# PG 34:4

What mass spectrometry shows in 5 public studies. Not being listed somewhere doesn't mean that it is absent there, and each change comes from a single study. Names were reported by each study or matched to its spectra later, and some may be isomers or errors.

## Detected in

  leaf (Arabidopsis thaliana) — 1 study
  BT-549 cells (Homo sapiens) — 1 study
  cerebral cortex (Mus musculus) — 1 study
  liver (Mus musculus) — 1 study
  kidney (Mus musculus) — 1 study
  CH12 cells (Mus musculus) — 1 study

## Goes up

  human BT-549 breast cancer cells; eleostearic acid (25 µM, 8 h) vs vehicle, both with non-targeting siRNA: 14-fold (n=3)
  human BT-549 breast cancer cells; eleostearic acid (25 µM, 8 h) vs vehicle, both with ACSL1 siRNA: 15-fold (n=3)
  cerebral cortex of male C57BL/6J mice; aged (112 weeks) vs young (8 weeks): 3.2-fold (n=5)

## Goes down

  human BT-549 breast cancer cells; ACSL1 siRNA vs non-targeting siRNA, both with vehicle: 1.6-fold (n=3)
  leaves of hydroponically grown Arabidopsis thaliana Col-0 seedlings; nitrogen starvation (3 days) vs nitrogen-replete medium, wild type: 2.1-fold (n=4)